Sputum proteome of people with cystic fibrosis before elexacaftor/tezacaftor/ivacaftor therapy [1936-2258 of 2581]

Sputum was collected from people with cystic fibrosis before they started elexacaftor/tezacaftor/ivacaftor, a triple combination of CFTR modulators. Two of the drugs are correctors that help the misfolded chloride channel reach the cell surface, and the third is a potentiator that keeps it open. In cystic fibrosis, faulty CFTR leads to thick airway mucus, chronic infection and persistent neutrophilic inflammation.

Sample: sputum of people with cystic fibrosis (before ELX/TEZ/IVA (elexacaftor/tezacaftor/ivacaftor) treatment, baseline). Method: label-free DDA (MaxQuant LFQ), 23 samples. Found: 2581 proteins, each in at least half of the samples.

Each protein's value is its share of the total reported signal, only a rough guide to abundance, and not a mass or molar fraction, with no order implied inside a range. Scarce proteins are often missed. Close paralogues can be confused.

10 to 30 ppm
AARS1 Alanine--tRNA ligase, cytoplasmic
ABRACL Costars family protein ABRACL
ACACA Acetyl-CoA carboxylase 1
ACE Angiotensin-converting enzyme
ACO1 Cytoplasmic aconitate hydratase
ACP1 Low molecular weight phosphotyrosine protein phosphatase
ACP3 Prostatic acid phosphatase
ACSL3 Fatty acid CoA ligase Acsl3
ACSS2 Acetyl-coenzyme A synthetase, cytoplasmic
ADAM8 Disintegrin and metalloproteinase domain-containing protein 8
ADPGK ADP-dependent glucokinase
AHCYL1/AHCYL2 S-adenosylhomocysteine hydrolase-like protein 1
AIMP1 Aminoacyl tRNA synthase complex-interacting multifunctional protein 1
ALDH16A1 Aldehyde dehydrogenase family 16 member A1
ALDH1B1 Aldehyde dehydrogenase X, mitochondrial
ANKFY1 Rabankyrin-5
ANXA8 Annexin A8
AP1G2 AP-1 complex subunit gamma-like 2
AP1S2 AP-1 complex subunit sigma-2
AP2M1 AP-2 complex subunit mu
ARAP3 Arf-GAP with Rho-GAP domain, ANK repeat and PH domain-containing protein 3
ARHGAP27 Rho GTPase-activating protein 27
ARMC8 Armadillo repeat-containing protein 8
ARSA Arylsulfatase A
ATP11A Phospholipid-transporting ATPase IH
ATP1B1 Sodium/potassium-transporting ATPase subunit beta-1
ATP6V1D V-type proton ATPase subunit D
BCL2L15 Bcl-2-like protein 15
BIN2 Bridging integrator 2
C2 Complement C2
CA1 Carbonic anhydrase 1
CAPN5 Calpain-5
CASP3 Caspase-3
CBR3 Carbonyl reductase [NADPH] 3
CD2AP CD2-associated protein
CHMP3 Charged multivesicular body protein 3
CNOT1 CCR4-NOT transcription complex subunit 1
COPS5 COP9 signalosome complex subunit 5
CRACR2A EF-hand calcium-binding domain-containing protein 4B
CRKL Crk-like protein
CRYAB Alpha-crystallin B chain
CRYBG1 Beta/gamma crystallin domain-containing protein 1
CRYZ Quinone oxidoreductase
CSGALNACT2 Chondroitin sulfate N-acetylgalactosaminyltransferase 2
CSNK1G2/CSNK1G3 Casein kinase I isoform gamma-2
CST7 Cystatin-F
CTSL Procathepsin L
CTTN Src substrate cortactin
DCTN1 Dynactin subunit 1
DENND10/DENND10P1 DENN domain-containing protein 10
DHRS1 Dehydrogenase/reductase SDR family member 1
DNAJB13 DnaJ homolog subfamily B member 13
DOK1 Docking protein 1
DSG3 Desmoglein-3
DYNC1LI1 Cytoplasmic dynein 1 light intermediate chain 1
EFHC1 EF-hand domain-containing protein 1
EFHC2 EF-hand domain-containing family member C2
EFTUD2 116 kDa U5 small nuclear ribonucleoprotein component
EHHADH Peroxisomal bifunctional enzyme
EIF3E Eukaryotic translation initiation factor 3 subunit E
ENOPH1 Enolase-phosphatase E1
ENPP4 Bis(5'-adenosyl)-triphosphatase ENPP4
EPS15L1 Epidermal growth factor receptor substrate 15-like 1
EPS8 Epidermal growth factor receptor kinase substrate 8
EPS8L2 Epidermal growth factor receptor kinase substrate 8-like protein 2
ERG28 Ergosterol biosynthetic protein 28 homolog
ERMP1 Endoplasmic reticulum metallopeptidase 1
EXOC5 Exocyst complex component 5
FARSB Phenylalanine--tRNA ligase beta subunit
FKBP15 FK506-binding protein 15
GALNT6 Polypeptide N-acetylgalactosaminyltransferase 6
GATD1 Glutamine amidotransferase-like class 1 domain-containing protein 1
GCLC Glutamate--cysteine ligase catalytic subunit
GCNT3 Beta-1,3-galactosyl-O-glycosyl-glycoprotein beta-1,6-N-acetylglucosaminyltransferase 3
GFPT1 Glutamine--fructose-6-phosphate aminotransferase [isomerizing] 1
GLYR1 Cytokine-like nuclear factor N-PAC
GNB4 Guanine nucleotide-binding protein subunit beta-4
GOLM1 Golgi membrane protein 1
GPRC5C G-protein coupled receptor family C group 5 member C
GPS1 COP9 signalosome complex subunit 1
GRPEL1 GrpE protein homolog 1, mitochondrial
GSPT1/GSPT2 Eukaryotic peptide chain release factor GTP-binding subunit ERF3A
GSTM2 Glutathione S-transferase Mu 2
HDAC1 Histone deacetylase 1
HEBP1 Heme-binding protein 1
HGSNAT Heparan-alpha-glucosaminide N-acetyltransferase
HIBADH 3-hydroxyisobutyrate dehydrogenase, mitochondrial
HNRNPA0 Heterogeneous nuclear ribonucleoprotein A0
HUWE1 E3 ubiquitin-protein ligase HUWE1
IAH1 Isoamyl acetate-hydrolyzing esterase 1 homolog
IDI1 Isopentenyl-diphosphate Delta-isomerase 1
IFT80 Intraflagellar transport protein 80 homolog
IGHV1-18 Immunoglobulin heavy variable 1-18
IGLV6-57 Immunoglobulin lambda variable 6-57
INPP1 Inositol polyphosphate 1-phosphatase
IPO9 Importin-9
ISOC2 Isochorismatase domain-containing protein 2
ITGB1 Integrin beta-1
KARS1 Lysine--tRNA ligase
KLK11 Kallikrein-11
KRT7 Keratin, type II cytoskeletal 7
KYAT3 Kynurenine--oxoglutarate transaminase 3
LIG3 DNA ligase 3
LILRA3 Leukocyte immunoglobulin-like receptor subfamily A member 3
LRRC47 Leucine-rich repeat-containing protein 47
MAP4K4/MINK1/TNIK Mitogen-activated protein kinase kinase kinase kinase 4
MAST3 Microtubule-associated serine/threonine-protein kinase 3
MAT2A S-adenosylmethionine synthase isoform type-2
MOSPD2 Motile sperm domain-containing protein 2
MROH1 Maestro heat-like repeat-containing protein family member 1
MSLN Mesothelin
MTHFS 5-formyltetrahydrofolate cyclo-ligase
MX1 Interferon-induced GTP-binding protein Mx1
MYD88 Myeloid differentiation primary response protein MyD88
MYOF Myoferlin
NADSYN1 Glutamine-dependent NAD(+) synthetase
NCKAP1 Nck-associated protein 1
NCL Nucleolin
NDRG1 Protein NDRG1
NDUFA2 NADH dehydrogenase [ubiquinone] 1 alpha subcomplex subunit 2
NDUFA4 Cytochrome c oxidase subunit NDUFA4
NDUFB8 NADH dehydrogenase [ubiquinone] 1 beta subcomplex subunit 8, mitochondrial
NECAP2 Adaptin ear-binding coat-associated protein 2
NIPSNAP2 Protein NipSnap homolog 2
NMI N-myc-interactor
NQO1 NAD(P)H dehydrogenase [quinone] 1
OAT Ornithine aminotransferase, mitochondrial
OGA Protein O-GlcNAcase
P2RX1 P2X purinoceptor 1
PACS1 Phosphofurin acidic cluster sorting protein 1
PAPOLA Poly(A) polymerase alpha
PCYOX1L Prenylcysteine oxidase 1-like
PDS5B Sister chromatid cohesion protein PDS5 homolog B
PEX11B Peroxisomal membrane protein 11B
PFDN5 Prefoldin subunit 5
PHKA2 Phosphorylase b kinase regulatory subunit alpha, liver isoform
PHKG2 Phosphorylase b kinase gamma catalytic chain, liver/testis isoform
PIK3CD Phosphatidylinositol 4,5-bisphosphate 3-kinase catalytic subunit delta isoform
PIK3R4 Phosphoinositide 3-kinase regulatory subunit 4
PITPNA Phosphatidylinositol transfer protein alpha isoform
PITPNB Phosphatidylinositol transfer protein beta isoform
PLBD2 Putative phospholipase B-like 2
PLPBP Pyridoxal phosphate homeostasis protein
PPP4C Serine/threonine-protein phosphatase 4 catalytic subunit
PPP6R1 Serine/threonine-protein phosphatase 6 regulatory subunit 1
PRB2 Basic salivary proline-rich protein 2
PRKAA1 5'-AMP-activated protein kinase catalytic subunit alpha-1
PRPSAP2 Phosphoribosyl pyrophosphate synthase-associated protein 2
PSAT1 Phosphoserine aminotransferase
PSMB5 Proteasome subunit beta type-5
PSTPIP1 Proline-serine-threonine phosphatase-interacting protein 1
PSTPIP2 Proline-serine-threonine phosphatase-interacting protein 2
PTP4A2/PTP4A1 Protein tyrosine phosphatase type IVA 2
RAB27B Ras-related protein Rab-27B
RAB44 Ras-related protein Rab-44
RANBP2 E3 SUMO-protein ligase RanBP2
RIPK1 Receptor-interacting serine/threonine-protein kinase 1
RPL13 Large ribosomal subunit protein eL13
RPL21 Large ribosomal subunit protein eL21
RPL22 Large ribosomal subunit protein eL22
RPL3 Large ribosomal subunit protein uL3
RPS17 Small ribosomal subunit protein eS17
RTCB RNA-splicing ligase RtcB homolog
SASH3 SAM and SH3 domain-containing protein 3
SCGB1A1 Uteroglobin
SDR39U1 Epimerase family protein SDR39U1
SEC16A Protein transport protein Sec16A
SEC63 Translocation protein SEC63 homolog
SELENOO Protein adenylyltransferase SelO, mitochondrial
SFTPB Pulmonary surfactant-associated protein B
SGSH N-sulphoglucosamine sulphohydrolase
SHMT1 Serine hydroxymethyltransferase, cytosolic
SIPA1 Signal-induced proliferation-associated protein 1
SLC6A14 Sodium- and chloride-dependent neutral and basic amino acid transporter B(0+)
SLC8B1 Mitochondrial sodium/calcium exchanger protein
SMC3 Structural maintenance of chromosomes protein 3
SNX17 Sorting nexin-17
SPAG6 Sperm-associated antigen 6
SPRYD4 SPRY domain-containing protein 4
SRP14 Signal recognition particle 14 kDa protein
SRSF3 Serine/arginine-rich splicing factor 3
SSB Lupus La protein
ST6GALNAC1 Alpha-N-acetylgalactosaminide alpha-2,6-sialyltransferase 1
STRAP Serine-threonine kinase receptor-associated protein
STRN Striatin
SVIL Supervillin
SWAP70 Switch-associated protein 70
TAF15/FUS TATA-binding protein-associated factor 2N
TBCA Tubulin-specific chaperone A
TBCB Tubulin-folding cofactor B
TGFBI Transforming growth factor-beta-induced protein ig-h3
THBS1 Thrombospondin-1
THEM6 Protein THEM6
TJP1 Tight junction protein 1
TKFC Triokinase/FMN cyclase
TMED4 Transmembrane emp24 domain-containing protein 4
TMPRSS11B Transmembrane protease serine 11B
TMPRSS11D Transmembrane protease serine 11D
TNFAIP8L2 Tumor necrosis factor alpha-induced protein 8-like protein 2
TOR1B Torsin-1B
TPR Nucleoprotein TPR
TRADD Tumor necrosis factor receptor type 1-associated DEATH domain protein
TRAPPC6B Trafficking protein particle complex subunit 6B
TRIM21 E3 ubiquitin-protein ligase TRIM21
TRIM29 Tripartite motif-containing protein 29
TRPV2 Transient receptor potential cation channel subfamily V member 2
TSC22D4 TSC22 domain family protein 4
UBE2K Ubiquitin-conjugating enzyme E2 K
UBLCP1 Ubiquitin-like domain-containing CTD phosphatase 1
UBXN1 UBX domain-containing protein 1
UBXN6 UBX domain-containing protein 6
UGDH UDP-glucose 6-dehydrogenase
WASF2 Actin-binding protein WASF2
WASH6P/WASH3P/WASH2P/… WAS protein family homolog 6
WDFY1 WD repeat and FYVE domain-containing protein 1
WDFY3 WD repeat and FYVE domain-containing protein 3
WDR5 WD repeat-containing protein 5
WDR7 WD repeat-containing protein 7
XPO7 Exportin-7

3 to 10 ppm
ADPRS ADP-ribosylhydrolase ARH3
AK8 Adenylate kinase 8
AKT1 RAC-alpha serine/threonine-protein kinase
AP2A2 AP-2 complex subunit alpha-2
APOBEC3A/APOBEC3B DNA dC->dU-editing enzyme APOBEC-3A
APPL2 DCC-interacting protein 13-beta
ARPC1A Actin-related protein 2/3 complex subunit 1A
ATP8B4 Probable phospholipid-transporting ATPase IM
B4GALT1 Beta-1,4-galactosyltransferase 1
BCS1L Mitochondrial chaperone BCS1
BICD1 Protein bicaudal D homolog 1
BID BH3-interacting domain death agonist
C1orf87 Uncharacterized protein C1orf87
C7 Complement component C7
CCAR2 Cell cycle and apoptosis regulator protein 2
CDC37 Hsp90 co-chaperone Cdc37
CDH1 Cadherin-1
CELF2 CUGBP Elav-like family member 2
CFAP20 Cilia- and flagella-associated protein 20
CHAD Chondroadherin
CLASP1/CLASP2 CLIP-associating protein 1
CLIC4 Chloride intracellular channel protein 4
CPE Carboxypeptidase E
CSNK2A2 Casein kinase II subunit alpha'
CSRP1 Cysteine and glycine-rich protein 1
CTNNA1 Catenin alpha-1
DCTN3 Dynactin subunit 3
DDAH1 N(G),N(G)-dimethylarginine dimethylaminohydrolase 1
DGLUCY D-glutamate cyclase, mitochondrial
DPP4 Dipeptidyl peptidase 4
DUSP23 Dual specificity protein phosphatase 23
EIF5B Eukaryotic translation initiation factor 5B
ELOVL5 Very long chain fatty acid elongase 5
EML4 Echinoderm microtubule-associated protein-like 4
EPDR1 Mammalian ependymin-related protein 1
EXOC6 Exocyst complex component 6
FCGR2A/FCGR2C Low affinity immunoglobulin gamma Fc region receptor II-a
FEN1 Flap endonuclease 1
FKBP8 Peptidyl-prolyl cis-trans isomerase FKBP8
FRK Tyrosine-protein kinase FRK
GALK1 Galactokinase
GLUL Glutamine synthetase
GORASP2 Golgi reassembly-stacking protein 2
GPD1L Glycerol-3-phosphate dehydrogenase 1-like protein
GPRC5A Retinoic acid-induced protein 3
HCLS1 Hematopoietic lineage cell-specific protein
HERC3 Probable E3 ubiquitin-protein ligase HERC3
HLA-DPA1 HLA class II histocompatibility antigen, DP alpha 1 chain
HTATIP2 Protein HTATIP2
IL17RA Interleukin-17 receptor A
ITM2B Integral membrane protein 2B
IVD Isovaleryl-CoA dehydrogenase, mitochondrial
KLK13 Kallikrein-13
KRT80 Keratin, type II cytoskeletal 80
LANCL1 Glutathione S-transferase LANCL1
LRRC40 Leucine-rich repeat-containing protein 40
MAP1S Microtubule-associated protein 1S
MBNL1 Muscleblind-like protein 1
MPP1 55 kDa erythrocyte membrane protein
MT-ND4 NADH-ubiquinone oxidoreductase chain 4
MUC2 Mucin-2
MYO5B Unconventional myosin-Vb
MYO5C Unconventional myosin-Vc
NAIP Baculoviral IAP repeat-containing protein 1
NCK2 Cytoplasmic protein NCK2
NPC1 NPC intracellular cholesterol transporter 1
NUDT3 Diphosphoinositol polyphosphate phosphohydrolase 1
OPLAH 5-oxoprolinase
PITHD1 PITH domain-containing protein 1
PLAUR Urokinase plasminogen activator surface receptor
PLIN3 Perilipin-3
PMVK Phosphomevalonate kinase
PPID Peptidyl-prolyl cis-trans isomerase D
PPP6R3 Serine/threonine-protein phosphatase 6 regulatory subunit 3
QDPR Dihydropteridine reductase
RAB35 Ras-related protein Rab-35
RAD23A UV excision repair protein RAD23 homolog A
RALGAPB Ral GTPase-activating protein subunit beta
RBM14 RNA-binding protein 14
RCSD1 CapZ-interacting protein
RPL17 Large ribosomal subunit protein uL22
RPL18A Large ribosomal subunit protein eL20
RPL26/RPL26L1 Large ribosomal subunit protein uL24
RPL5 Large ribosomal subunit protein uL18
SAMSN1 SAM domain-containing protein SAMSN-1
SERPINI1 Neuroserpin
SLC27A3 Long-chain fatty acid transport protein 3
SMPDL3A Cyclic GMP-AMP phosphodiesterase SMPDL3A
SNAP29 Synaptosomal-associated protein 29
SNX9 Sorting nexin-9
STAM2 Signal transducing adapter molecule 2
STOML3 Stomatin-like protein 3
SYNJ1 Synaptojanin-1
TAP2 Antigen peptide transporter 2
TESC Calcineurin B homologous protein 3
TNC Tenascin
TRAPPC9 Trafficking protein particle complex subunit 9
UCHL5 Ubiquitin carboxyl-terminal hydrolase isozyme L5
UPP1 Uridine phosphorylase 1
USP47 Ubiquitin carboxyl-terminal hydrolase 47
USP8 Ubiquitin carboxyl-terminal hydrolase 8
VPS8 Vacuolar protein sorting-associated protein 8 homolog
WDR54 WD repeat-containing protein 54
ZMPSTE24 CAAX prenyl protease 1 homolog